# Liver amino acids and nucleosides in male ZDF rats from 11 to 17 weeks of age under vehicle treatment

Male Zucker diabetic fatty (ZDF) rats become increasingly diabetic between 11 and 17 weeks of age. This comparison sets livers of 17-week-old rats, which had been gavaged twice daily with gum arabic vehicle for six weeks, against livers of untreated rats sampled at 11 weeks. Amino acids, urea-cycle intermediates, one-carbon metabolites and nucleosides were quantified by capillary electrophoresis-triple quadrupole mass spectrometry.

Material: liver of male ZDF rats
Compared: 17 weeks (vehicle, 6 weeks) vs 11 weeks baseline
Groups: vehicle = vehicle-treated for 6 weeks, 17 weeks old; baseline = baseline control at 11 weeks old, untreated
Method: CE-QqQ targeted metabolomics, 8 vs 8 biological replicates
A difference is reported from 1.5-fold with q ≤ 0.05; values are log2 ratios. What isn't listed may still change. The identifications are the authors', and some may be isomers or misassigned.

Of 48 compounds tested, 1 was higher and 3 lower in “vehicle” than in “baseline”.

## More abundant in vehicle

| Molecule | Log2 fold change | Same direction in |
| --- | --- | --- |
| Betaine | +0.6 | 8/8 |

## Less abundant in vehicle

| Molecule | Log2 fold change | Same direction in |
| --- | --- | --- |
| Adenosine | -1.0 | 8/8 |
| Guanosine | -0.7 | 8/8 |
| Ornithine | -0.6 | 8/8 |

Betaine, a methyl donor, increases, while the nucleosides adenosine and guanosine and the urea-cycle intermediate ornithine decrease. The contrast combines ageing, diabetes progression and vehicle dosing, and the groups were sampled on different days.